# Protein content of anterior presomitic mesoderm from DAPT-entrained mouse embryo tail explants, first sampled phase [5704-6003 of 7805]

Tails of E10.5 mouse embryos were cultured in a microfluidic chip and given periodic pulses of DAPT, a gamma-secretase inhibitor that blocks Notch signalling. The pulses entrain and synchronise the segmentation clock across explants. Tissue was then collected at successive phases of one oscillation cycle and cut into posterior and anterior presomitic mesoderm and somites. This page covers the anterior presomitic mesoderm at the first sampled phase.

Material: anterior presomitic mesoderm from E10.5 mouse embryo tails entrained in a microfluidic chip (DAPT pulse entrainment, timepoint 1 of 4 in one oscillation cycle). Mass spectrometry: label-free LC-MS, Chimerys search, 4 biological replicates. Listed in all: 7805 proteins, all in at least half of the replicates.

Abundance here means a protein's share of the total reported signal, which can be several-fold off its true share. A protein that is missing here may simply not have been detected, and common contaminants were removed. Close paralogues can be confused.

5704. Diaph3, MKIAA4117 protein [Q5DTM7]  4 ppm
5705. Shprh, E3 ubiquitin-protein ligase SHPRH [Q7TPQ3]  4 ppm
5706. Dcaf11, DDB1- and CUL4-associated factor 11 [Q91VU6]  4 ppm
5707. Rapgef1, CRK SH3-binding GNRP [Q3UHC1]  4 ppm
5708. Zer1, Protein zer-1 homolog [Q80ZJ6]  4 ppm
5709. Actr6, Actin-related protein 6 [A0A0R4J009]  4 ppm
5710. E2f5, Transcription factor E2F5 [Q61502]  4 ppm
5711. Dpp7, Dipeptidyl peptidase 2 [Q9ET22]  4 ppm
5712. Dclk1, MKIAA0369 protein [Q8CHG1]  4 ppm
5713. Mzt2, Mitotic-spindle organizing protein 2 [Q9CQ25]  4 ppm
5714. Gtpbp8, GTP-binding protein 8 [Q9CY28]  4 ppm
5715. Rbis, Ribosomal biogenesis factor [Q0VG62]  4 ppm
5716. Megf6, Multiple epidermal growth factor-like domains protein 6 [A0A0A0MQ83]  4 ppm
5717. Cept1, Choline/ethanolaminephosphotransferase 1 [Q8BGS7]  4 ppm
5718. Mast4, Microtubule-associated serine/threonine-protein kinase 4 [Q811L6]  4 ppm
5719. Arrb1, Beta-arrestin-1 [J3QNU6]  4 ppm
5720. Mrps33, Small ribosomal subunit protein mS33 [Q9D2R8]  4 ppm
5721. Qsox1, Sulfhydryl oxidase 1 [Q8BND5]  4 ppm
5722. Tmem106b, Transmembrane protein 106B [Q80X71]  4 ppm
5723. Jmjd8, JmjC domain-containing protein 8 [Q3TA59]  4 ppm
5724. Gm49948, Immunoglobulin superfamily member 5 [D3YXH0]  4 ppm
5725. Pdlim3, PDZ and LIM domain protein 3 [O70209]  4 ppm
5726. Peli1, Putative uncharacterized protein [Q3TJA0]  4 ppm
5727. Rimoc1, RAB7A-interacting MON1-CCZ1 complex subunit 1 [Q8BR90]  4 ppm
5728. Mb21d2, MCG125361, isoform CRA_a [D3Z742]  4 ppm
5729. Pcmtd2, Protein-L-isoaspartate O-methyltransferase domain-containing protein 2 [Q8BHD8]  4 ppm
5730. Tgfb2, Transforming growth factor beta-2 [A0A0A6YXU9]  4 ppm
5731. Pcnx3, Pecanex-like protein 3 [Q8VI59]  4 ppm
5732. Mttp, Microsomal triglyceride transfer protein large subunit [O08601]  4 ppm
5733. Bloc1s1, Biogenesis of lysosome-related organelles complex 1 subunit 1 [O55102]  4 ppm
5734. Plek, Putative uncharacterized protein [Q8C6F4]  3.9 ppm
5735. Lrch4, Leucine-rich repeat and calponin homology domain-containing protein 4 [Q921G6]  3.9 ppm
5736. Rxra, Retinoic acid receptor RXR-alpha [P28700]  3.9 ppm
5737. Cdc42bpg, Serine/threonine-protein kinase MRCK gamma [Q80UW5]  3.9 ppm
5738. Kdsr, 3-ketodihydrosphingosine reductase [Q6GV12]  3.9 ppm
5739. Lpar6, Lysophosphatidic acid receptor 6 [Q8BMC0]  3.9 ppm
5740. Setd6, N-lysine methyltransferase SETD6 [Q9CWY3]  3.9 ppm
5741. Topors, E3 ubiquitin-protein ligase Topors [Q80Z37]  3.9 ppm
5742. Pir, Pirin [Q9D711]  3.9 ppm
5743. Tipin, TIMELESS-interacting protein [Q91WA1]  3.9 ppm
5744. Tada2b, Transcriptional adapter [D3Z4Z0]  3.9 ppm
5745. Lias, Lipoyl synthase, mitochondrial [Q8CCZ4]  3.9 ppm
5746. Shroom4, Protein Shroom4 [Q1W617]  3.9 ppm
5747. Prodh, Proline dehydrogenase 1, mitochondrial [Q9WU79]  3.9 ppm
5748. Frmd6, FERM domain-containing protein 6 [Q8C0V9]  3.9 ppm
5749. Sike1, Suppressor of IKBKE 1 [Q9CPR7]  3.9 ppm
5750. Phaf1, Phagosome assembly factor 1 [Q922R1]  3.9 ppm
5751. Phf21a, PHD finger protein 21A [Q6ZPK0]  3.9 ppm
5752. Dact1, Dapper homolog 1 [D3Z5V0]  3.9 ppm
5753. Pax3, Putative uncharacterized protein [Q9CZK7]  3.9 ppm
5754. Eif4ebp1, Eukaryotic translation initiation factor 4E-binding protein 1 [Q60876]  3.9 ppm
5755. Pomgnt2, Protein O-linked-mannose beta-1,4-N-acetylglucosaminyltransferase 2 [Q8BW41]  3.9 ppm
5756. Tatdn2, MKIAA0218 protein [Q571H2]  3.9 ppm
5757. Bicra, BRD4-interacting chromatin-remodeling complex-associated protein [F8VPZ9]  3.9 ppm
5758. R3hcc1l, Coiled-coil domain-containing protein R3HCC1L [Q8BJM3]  3.9 ppm
5759. Col14a1, Collagen alpha-1(XIV) chain [K3W4R4]  3.9 ppm
5760. Mtmr14, Phosphatidylinositol-3,5-bisphosphate 3-phosphatase MTMR14 [Q8VEL2]  3.8 ppm
5761. Ebf2, Transcription factor COE2 [O08792]  3.8 ppm
5762. Ttc14, Tetratricopeptide repeat protein 14 [Q9CSP9]  3.8 ppm
5763. Uck1, Uridine kinase [A2AN37]  3.8 ppm
5764. Ndrg1, N-myc downstream regulated gene 1 [B7ZWC0]  3.8 ppm
5765. Atg2a, Autophagy-related protein 2 homolog A [Q6P4T0]  3.8 ppm
5766. Aff4, AF4/FMR2 family member 4 [Q9ESC8]  3.8 ppm
5767. Coq9, Ubiquinone biosynthesis protein COQ9, mitochondrial [Q8K1Z0]  3.8 ppm
5768. Fzd3, Frizzled-3 [Q61086]  3.8 ppm, detected in 3 of 4
5769. Tceal9, Transcription elongation factor A protein-like 9 [Q9DD24]  3.8 ppm
5770. Cep63, Centrosomal protein 63 [U5KVR9]  3.8 ppm
5771. 5031439G07Rik, RIKEN cDNA 5031439G07 gene [B1APX2]  3.8 ppm
5772. Moxd1, DBH-like monooxygenase protein 1 [Q9CXI3]  3.8 ppm
5773. Actr5, Actin-related protein 5 [A0A0A0MQ89]  3.8 ppm
5774. Mis18bp1, Mis18-binding protein 1 [Q80WQ8]  3.8 ppm
5775. Dmxl1, DmX-like protein 1 [Q6PNC0]  3.8 ppm
5776. Mrpl51, Large ribosomal subunit protein mL51 [Q9CPY1]  3.8 ppm
5777. Hscb, Iron-sulfur cluster co-chaperone protein HscB, mitochondrial [A0A0R4J0T0]  3.8 ppm
5778. Hdhd3, Haloacid dehalogenase-like hydrolase domain-containing protein 3 [Q9CYW4]  3.8 ppm
5779. Ctsf, Cathepsin F [Q9ES93]  3.8 ppm
5780. Aptx, Aptx protein [Q6IR21]  3.8 ppm
5781. ND5, NADH-ubiquinone oxidoreductase chain 5 [A0A141CM51]  3.8 ppm
5782. Ppp1r35, Protein phosphatase 1 regulatory subunit 35 [Q9D8C8]  3.8 ppm
5783. Fam98c, Family with sequence similarity 98, member C [E9PYD1]  3.8 ppm
5784. Tmem168, Transmembrane protein 168 [Q91VX9]  3.8 ppm
5785. Ercc2, General transcription and DNA repair factor IIH helicase subunit XPD [O08811]  3.8 ppm
5786. Tyw1, S-adenosyl-L-methionine-dependent tRNA 4-demethylwyosine synthase TYW1 [Q8BJM7]  3.8 ppm
5787. Cdan1, Codanin-1 [Q8CC12]  3.8 ppm
5788. Setx, Probable helicase senataxin [A2AKX3]  3.8 ppm
5789. Agfg2, Arf-GAP domain and FG repeat-containing protein 2 [Q3U2K8]  3.8 ppm
5790. Cir1, Corepressor interacting with RBPJ 1 [Q9DA19]  3.8 ppm
5791. Cmip, C-Maf-inducing protein [Q9D486]  3.7 ppm
5792. Rint1, RAD50-interacting protein 1 [Q8BZ36]  3.7 ppm
5793. Naa38, N-alpha-acetyltransferase 38, NatC auxiliary subunit [Q9D2U5]  3.7 ppm
5794. Man1b1, Endoplasmic reticulum mannosyl-oligosaccharide 1,2-alpha-mannosidase [A2AJ15]  3.7 ppm
5795. Ndn, Necdin [P25233]  3.7 ppm
5796. Micu2, Calcium uptake protein 2, mitochondrial [Q8CD10]  3.7 ppm
5797. Mtfr1, MCG19781, isoform CRA_a [Q3TTQ5]  3.7 ppm
5798. Tubgcp6, Gamma-tubulin complex component 6 [G5E8P0]  3.7 ppm
5799. Col12a1, Collagen alpha-1(XII) chain [Q60847]  3.7 ppm
5800. Mtmr3, Myotubularin-related protein 3 [B1ATD4]  3.7 ppm
5801. Dusp12, Dual specificity protein phosphatase 12 [Q9D0T2]  3.7 ppm
5802. Snapc4, snRNA-activating protein complex subunit 4 [A2AIV6]  3.7 ppm
5803. Lyn, Tyrosine-protein kinase [Q3TCS3]  3.7 ppm
5804. Sash1, SAM and SH3 domain-containing protein 1 [F8VQK5]  3.7 ppm
5805. Brpf3, Bromodomain and PHD finger-containing protein 3 [B2KF05]  3.7 ppm
5806. Lyrm4, LYR motif-containing protein 4 [Q8K215]  3.7 ppm
5807. 0610009B22Rik, MCG6979, isoform CRA_a [Q8R3W2]  3.7 ppm
5808. Timm22, Mitochondrial import inner membrane translocase subunit Tim22 [Q9CQ85]  3.7 ppm
5809. Tfe3, Transcription factor E3 [A2AEW1]  3.7 ppm
5810. Shf, SH2 domain-containing adapter protein F [A2AQ87]  3.7 ppm
5811. Fxyd6, FXYD domain-containing ion transport regulator 6 [Q9D164]  3.7 ppm
5812. Pcbp3, Poly(rC)-binding protein 3 [P57722]  3.7 ppm
5813. Parvb, Parvin, beta [Q3UGT9]  3.7 ppm
5814. Gpbp1, Vasculin [Q6NXH3]  3.7 ppm
5815. Nr2f2, COUP transcription factor 2 [P43135]  3.7 ppm
5816. Sephs2, Selenide, water dikinase 2 [P97364]  3.7 ppm
5817. Nectin1, Nectin-1 [Q9JKF6]  3.7 ppm
5818. Tmem186, Transmembrane protein 186 [Q9CR76]  3.7 ppm
5819. Rtl8b, CAAX box 1 homolog A (Human) [Q9D1F0]  3.7 ppm
5820. Bloc1s3, Biogenesis of lysosome-related organelles complex 1 subunit 3 [Q5U5M8]  3.7 ppm
5821. Uvrag, Putative uncharacterized protein [Q8BXW8]  3.7 ppm
5822. Traip, E3 ubiquitin-protein ligase TRAIP [Q8VIG6]  3.7 ppm, detected in 3 of 4
5823. Htra1, Serine protease HTRA1 [Q9R118]  3.7 ppm
5824. Jmjd1c, Probable JmjC domain-containing histone demethylation protein 2C [G3UZM1]  3.7 ppm
5825. Adam9, Disintegrin and metalloproteinase domain-containing protein 9 [A0A140LHU0]  3.7 ppm
5826. Ndufb11, NADH dehydrogenase [ubiquinone] 1 beta subcomplex subunit 11, mitochondrial [O09111]  3.7 ppm
5827. Mien1, Migration and invasion enhancer 1 [Q9CQ86]  3.7 ppm
5828. mKIAA1402, Hexosyltransferase [Q80TE1]  3.6 ppm
5829. Rras, Ras-related protein R-Ras [P10833]  3.6 ppm
5830. Mical3, [F-actin]-monooxygenase MICAL3 [Q8CJ19]  3.6 ppm
5831. Tor2a, Torsin-2A [Q8R1J9]  3.6 ppm
5832. Gpsm2, G-protein-signaling modulator 2 [Q8VDU0]  3.6 ppm
5833. Fam20b, Glycosaminoglycan xylosylkinase [Q8VCS3]  3.6 ppm
5834. Tsen54, tRNA-splicing endonuclease subunit Sen54 [Q8C2A2]  3.6 ppm
5835. Golt1b, Vesicle transport protein GOT1B [Q9CR60]  3.6 ppm
5836. Supt3, SPT3, SAGA and STAGA complex component [Q8BVY4]  3.6 ppm
5837. Mitd1, MIT domain-containing protein 1 [Q8VDV8]  3.6 ppm
5838. Mocs2, Molybdopterin synthase sulfur carrier subunit [F6ZGI7]  3.6 ppm
5839. Tbc1d25, TBC1 domain family member 25 [A1A5B6]  3.6 ppm
5840. Tmem70, Transmembrane protein 70, mitochondrial [A0A0R4J272]  3.6 ppm
5841. Dtd1, D-aminoacyl-tRNA deacylase 1 [Q9DD18]  3.6 ppm
5842. Smim20, Small integral membrane protein 20 [D3Z7Q2]  3.6 ppm
5843. Lpgat1, Putative uncharacterized protein [Q3UZK0]  3.6 ppm
5844. Mapkap1, Target of rapamycin complex 2 subunit MAPKAP1 [Q8BKH7]  3.6 ppm
5845. 8030462N17Rik, RIKEN cDNA 8030462N17 gene [Q0VAW6]  3.6 ppm
5846. Ctdnep1, CTD nuclear envelope phosphatase 1 [Q3TP92]  3.6 ppm
5847. Lpl, Lipoprotein lipase [P11152]  3.6 ppm
5848. Zdhhc5, Palmitoyltransferase ZDHHC5 [Q8VDZ4]  3.6 ppm
5849. Slc39a6, Zinc transporter ZIP6 [Q8C145]  3.6 ppm
5850. AK157302, CDNA sequence AK157302 [I3ITR1]  3.6 ppm
5851. Ece1, Endothelin-converting enzyme 1 [Q4PZA2]  3.6 ppm
5852. Tst, Thiosulfate sulfurtransferase [P52196]  3.6 ppm
5853. Mcm8, DNA helicase MCM8 [Q9CWV1]  3.6 ppm
5854. Gpatch11, G patch domain-containing protein 11 [A0A0R4J215]  3.6 ppm
5855. Galm, Aldose 1-epimerase [Q3TSZ4]  3.6 ppm
5856. Ifrd2, Interferon-related developmental regulator 2 [Q9D8U0]  3.6 ppm
5857. Yif1b, Protein YIF1B [A0A140LHN0]  3.6 ppm
5858. Pdzd11, PDZ domain-containing protein 11 [Q9CZG9]  3.6 ppm
5859. Tmem254, Transmembrane protein 254 [P0DN89]  3.6 ppm
5860. Prom1, Prominin 1, isoform CRA_a [G5E8G5]  3.6 ppm
5861. Heatr5a, HEAT repeat-containing protein 5A [Q5PRF0]  3.5 ppm
5862. Ogfod1, Prolyl 3-hydroxylase OGFOD1 [Q3U0K8]  3.5 ppm
5863. Rab28, Putative uncharacterized protein [Q3TWY9]  3.5 ppm
5864. Phf12, PHD finger protein 12, isoform CRA_a [Q3U2C9]  3.5 ppm
5865. Gprc5a, G protein-coupled receptor, family C, group 5, member A [G5E8C3]  3.5 ppm, detected in 3 of 4
5866. Nhlrc3, NHL repeat-containing protein 3 [Q8CCH2]  3.5 ppm
5867. Ptges2, Prostaglandin E synthase 2 [Q8BWM0]  3.5 ppm
5868. Ripor1, Rho family-interacting cell polarization regulator 1 [Q68FE6]  3.5 ppm
5869. Gabarapl1, Gamma-aminobutyric acid receptor-associated protein-like 1 [Q8R3R8]  3.5 ppm
5870. Tars3, Threonine--tRNA ligase 2, cytoplasmic [Q8BLY2]  3.5 ppm
5871. Tomm20, Mitochondrial import receptor subunit TOM20 homolog [Q4KL41]  3.5 ppm
5872. Slc25a15, Putative uncharacterized protein [Q543E2]  3.5 ppm
5873. Lfng, Beta-1,3-N-acetylglucosaminyltransferase [B2RRW2]  3.5 ppm
5874. Mylk, Myosin light chain kinase, smooth muscle [B1B1A8]  3.5 ppm
5875. Uprt, Uracil phosphoribosyltransferase homolog [B1AVZ0]  3.5 ppm
5876. Ift88, Intraflagellar transport 88 homolog (Chlamydomonas) [G3X9Z7]  3.5 ppm
5877. Oaf, Out at first protein homolog [Q8QZR4]  3.5 ppm
5878. Papolg, Poly(A) polymerase gamma [Q6PCL9]  3.5 ppm
5879. Spats2l, SPATS2-like protein [E9PVQ3]  3.5 ppm
5880. Erg28, Ergosterol biosynthetic protein 28 homolog [Q9ERY9]  3.5 ppm
5881. Emc10, ER membrane protein complex subunit 10 [A0A0X1KG67]  3.5 ppm
5882. Nfatc4, Nuclear factor of activated T-cells, cytoplasmic 4 [Q8K120]  3.5 ppm
5883. Dipk2a, Divergent protein kinase domain 2A [Q3USZ8]  3.5 ppm
5884. Fchsd2, F-BAR and double SH3 domains protein 2 [Q3USJ8]  3.4 ppm
5885. Dtx2, Probable E3 ubiquitin-protein ligase DTX2 [Q8R3P2]  3.4 ppm
5886. Fahd1, Oxaloacetate tautomerase FAHD1, mitochondrial [Q8R0F8]  3.4 ppm
5887. Mtmr6, Phosphatidylinositol-3,5-bisphosphate 3-phosphatase MTMR6 [Q8VE11]  3.4 ppm
5888. Pop5, Ribonuclease P/MRP protein subunit POP5 [Q9DB28]  3.4 ppm
5889. Coa6, Cytochrome c oxidase assembly factor 6 homolog [Q8BGD8]  3.4 ppm
5890. Fhdc1, FH2 domain-containing protein 1 [Q3ULZ2]  3.4 ppm
5891. Slc30a9, Proton-coupled zinc antiporter SLC30A9, mitochondrial [Q5IRJ6]  3.4 ppm
5892. Tent4b, Non-canonical poly(A) RNA polymerase PAPD5 [E9QJT6]  3.4 ppm
5893. Timmdc1, Complex I assembly factor TIMMDC1, mitochondrial [Q8BUY5]  3.4 ppm
5894. Hycc1, Hyccin [Q6P9N1]  3.4 ppm
5895. Churc1, Protein Churchill [Q6DG52]  3.4 ppm
5896. Xiap, E3 ubiquitin-protein ligase XIAP [Q60989]  3.4 ppm
5897. Rabepk, Rab9 effector protein with kelch motifs [Q8VCH5]  3.4 ppm
5898. ND1, NADH-ubiquinone oxidoreductase chain 1 [A0A075DCA9]  3.4 ppm
5899. Golm2, Protein GOLM2 [Q6P2L7]  3.4 ppm
5900. Hectd4, HECT domain E3 ubiquitin protein ligase 4 [E9Q2E4]  3.4 ppm
5901. Hsd17b7, 3-keto-steroid reductase [Q8C5N9]  3.4 ppm
5902. Casp9, Casp9 protein [Q4FJK5]  3.4 ppm
5903. Me1, NADP-dependent malic enzyme [P06801]  3.4 ppm
5904. Glrx, Glutaredoxin, isoform CRA_a [Q3U6L3]  3.4 ppm
5905. Chmp1b2, Charged multivesicular body protein 1B2 [Q9CQD4]  3.4 ppm
5906. Thap12, 52 kDa repressor of the inhibitor of the protein kinase [Q9CUX1]  3.4 ppm
5907. Gltp, Putative uncharacterized protein [Q3U011]  3.4 ppm
5908. Akirin2, Akirin-2 [B1AXD8]  3.4 ppm
5909. Knstrn, Small kinetochore-associated protein [Q9D9Z1]  3.4 ppm
5910. Stk11, Serine/threonine-protein kinase STK11 [Q9WTK7]  3.4 ppm
5911. Adamts9, A disintegrin-like and metallopeptidase (reprolysin type) with thrombospondin type 1 motif, 9 [E9PUN6]  3.4 ppm
5912. Ccnl2, Cyclin-L2 [Q9JJA7]  3.4 ppm
5913. Rgs12, Regulator of G-protein-signaling 12 [E9Q652]  3.4 ppm
5914. Gstz1, Maleylacetoacetate isomerase [Q9WVL0]  3.4 ppm
5915. Ccnb2, G2/mitotic-specific cyclin-B2 [P30276]  3.4 ppm
5916. Uckl1, Uridine-cytidine kinase-like 1 [Q91YL3]  3.4 ppm
5917. Ehhadh, Peroxisomal bifunctional enzyme [Q9DBM2]  3.4 ppm, detected in 3 of 4
5918. Fam117b, Protein FAM117B [Q3U3E2]  3.4 ppm
5919. Arl2bp, ADP-ribosylation factor-like protein 2-binding protein [Q9D385]  3.4 ppm
5920. Cox20, Cytochrome c oxidase assembly protein COX20, mitochondrial [Q9D7J4]  3.4 ppm
5921. Kdm4a, Lysine-specific demethylase 4A [Q8BW72]  3.4 ppm
5922. Pik3ca, Phosphatidylinositol 4,5-bisphosphate 3-kinase catalytic subunit alpha isoform [P42337]  3.4 ppm
5923. Plin2, Perilipin-2 [P43883]  3.4 ppm
5924. Cox4i2, Cytochrome c oxidase subunit 4 isoform 2, mitochondrial [Q91W29]  3.4 ppm
5925. Serpinb9, Leukocyte elastase inhibitor [O08797]  3.4 ppm
5926. Csnk1g1, Casein kinase I isoform gamma-1 [A0A0U1RP94]  3.4 ppm
5927. Firrm, FIGNL1-interacting regulator of recombination and mitosis [Q3TQQ9]  3.4 ppm
5928. Map3k11, Mitogen-activated protein kinase kinase kinase 11 [Q80XI6]  3.4 ppm
5929. Galc, Galactocerebrosidase [P54818]  3.4 ppm
5930. Manbal, Protein MANBAL [A2BGN7]  3.4 ppm, detected in 3 of 4
5931. Dysf, Dysferlin [A0A0N4SV63]  3.4 ppm
5932. Rab33b, Putative uncharacterized protein [Q3TQ93]  3.3 ppm
5933. Rps6ka2, Ribosomal protein S6 kinase [Q7TPD5]  3.3 ppm
5934. Zbtb12, Zinc finger and BTB domain containing 12 [Q9Z150]  3.3 ppm
5935. Coprs, Coordinator of PRMT5 and differentiation stimulator [Q9CQ13]  3.3 ppm
5936. Fga, Fibrinogen alpha chain [E9PV24]  3.3 ppm
5937. Dcp1b, DCP1 decapping enzyme homolog b (S. cerevisiae) [B9EIX0]  3.3 ppm, detected in 3 of 4
5938. Mettl9, Protein-L-histidine N-pros-methyltransferase [Q9EPL4]  3.3 ppm
5939. Plekho2, Pleckstrin homology domain-containing family O member 2 [Q8K124]  3.3 ppm
5940. Gan, Gigaxonin [F6TZU3]  3.3 ppm
5941. Zeb1, Zinc finger E-box binding homeobox 1 [A4QPD1]  3.3 ppm
5942. Tpst1, Protein-tyrosine sulfotransferase 1, isoform CRA_a [Q4FK50]  3.3 ppm
5943. Rarg, Retinoic acid receptor gamma [P18911]  3.3 ppm
5944. Arl8a, ADP-ribosylation factor-like protein 8A [Q8VEH3]  3.3 ppm
5945. Ptprd, Receptor-type tyrosine-protein phosphatase delta [Q64487]  3.3 ppm
5946. Ctdspl, CTD small phosphatase-like protein [P58465]  3.3 ppm
5947. Ift56, Intraflagellar transport protein 56 [Q8BS45]  3.3 ppm
5948. Dennd10, DENN domain-containing protein 10 [Q9D8N2]  3.3 ppm
5949. Flywch2, FLYWCH family member 2 [D6RJ61]  3.3 ppm
5950. mKIAA0038, MKIAA0038 protein [Q80U88]  3.3 ppm
5951. Uhrf1bp1, MKIAA4127 protein [Q570Z6]  3.3 ppm
5952. Zfp280b, C2H2-type domain-containing protein [Q3TZW5]  3.3 ppm
5953. Brwd3, Bromodomain and WD repeat-containing protein 3 [A2AHJ4]  3.3 ppm
5954. Smg7, Nonsense-mediated mRNA decay factor SMG7 [Q5RJH6]  3.3 ppm
5955. Tubal3, Tubulin alpha chain-like 3 [Q3UX10]  3.3 ppm
5956. Fndc3b, Fibronectin type III domain-containing protein 3B [A0A0R4J0H8]  3.3 ppm
5957. Ubxn2b, UBX domain-containing protein 2B [Q0KL01]  3.3 ppm
5958. Pikfyve, 1-phosphatidylinositol 3-phosphate 5-kinase [Q9Z1T6]  3.3 ppm
5959. Zfp512b, MCG140111, isoform CRA_b [Q6ZPW1]  3.2 ppm
5960. Rabl3, Rab-like protein 3 [Q9D4V7]  3.2 ppm
5961. Itprip, Inositol 1,4,5-trisphosphate receptor-interacting protein [Q3TNL8]  3.2 ppm
5962. Hnf1b, Hepatocyte nuclear factor 1-beta [P27889]  3.2 ppm
5963. Cd93, Complement component C1q receptor [O89103]  3.2 ppm
5964. Slc35a1, CMP-sialic acid transporter [Q61420]  3.2 ppm
5965. Rsrp1, Arginine/serine-rich protein 1 [Q3UC65]  3.2 ppm
5966. Zfp383, Zinc finger protein 383 [A0A087WRR7]  3.2 ppm
5967. ND4, NADH-ubiquinone oxidoreductase chain 4 [A0A141CM24]  3.2 ppm
5968. Mterf3, Transcription termination factor 3, mitochondrial [Q8R3J4]  3.2 ppm
5969. Secisbp2, Selenocysteine insertion sequence-binding protein 2 [Q3U1C4]  3.2 ppm
5970. Six4, Homeobox protein SIX4 [Q61321]  3.2 ppm
5971. Tapt1, Transmembrane anterior posterior transformation protein 1 [Q4VBD2]  3.2 ppm
5972. Pgap1, GPI inositol-deacylase [Q3UUQ7]  3.2 ppm
5973. Cep57, Centrosomal protein of 57 kDa [Q8CEE0]  3.2 ppm
5974. Rad9a, Cell cycle checkpoint control protein RAD9A [Q9Z0F6]  3.2 ppm
5975. Ccdc134, Coiled-coil domain-containing protein 134 [Q8C7V8]  3.2 ppm
5976. Ap3s2, Putative uncharacterized protein [Q8BNE3]  3.2 ppm
5977. Anxa1, Annexin [B7STB7]  3.2 ppm
5978. Atp6v0a2, V-type proton ATPase 116 kDa subunit a 2 [P15920]  3.2 ppm
5979. Mospd1, Putative uncharacterized protein [Q3UT40]  3.2 ppm
5980. Ccm2, Cerebral cavernous malformations protein 2 homolog [Q8K2Y9]  3.2 ppm
5981. Mtrfr, Mitochondrial translation release factor in rescue [Q80VP5]  3.2 ppm
5982. Vps13a, Intermembrane lipid transfer protein VPS13A [Q5H8C4]  3.2 ppm
5983. Tmem120a, Transmembrane protein 120A [Q8C1E7]  3.2 ppm
5984. Dennd2a, DENN domain-containing protein 2A [Q8C4S8]  3.2 ppm
5985. Smad1, Mothers against decapentaplegic homolog 1 [P70340]  3.2 ppm
5986. Bard1, BRCA1-associated RING domain protein 1 [O70445]  3.2 ppm
5987. Nrde2, Nuclear exosome regulator NRDE2 [Q80XC6]  3.2 ppm
5988. Sorl1, Sortilin-related receptor [O88307]  3.2 ppm
5989. Lcp2, Putative uncharacterized protein [Q3U5Y3]  3.2 ppm
5990. Mef2d, Myocyte enhancer factor 2D [Q921S6]  3.2 ppm
5991. H3-5, Histone H3.3C [P02301]  3.2 ppm
5992. Cbfa2t2, Protein CBFA2T2 [O70374]  3.2 ppm
5993. Arhgef5, Rho guanine nucleotide exchange factor 5 [E9Q7D5]  3.2 ppm
5994. Mtrf1l, Peptide chain release factor 1-like, mitochondrial [Q8BJU9]  3.2 ppm
5995. Tor1aip2, Torsin-1A-interacting protein 2 [Q8BYU6]  3.2 ppm
5996. Chchd2, Coiled-coil-helix-coiled-coil-helix domain-containing protein 2 [Q9D1L0]  3.1 ppm
5997. Angptl2, Angiopoietin-related protein 2 [Q9R045]  3.1 ppm
5998. Ercc6, DNA excision repair protein ERCC-6 [F8VPZ5]  3.1 ppm
5999. Zdhhc17, Palmitoyltransferase ZDHHC17 [Q80TN5]  3.1 ppm
6000. Scara3, Scavenger receptor class A member 3 [Q8C850]  3.1 ppm
6001. Ahsg, Alpha-2-HS-glycoprotein [P29699]  3.1 ppm
6002. Hyal2, Hyaluronidase [Q3UZE4]  3.1 ppm
6003. Pax9, Paired box protein Pax-9 [P47242]  3.1 ppm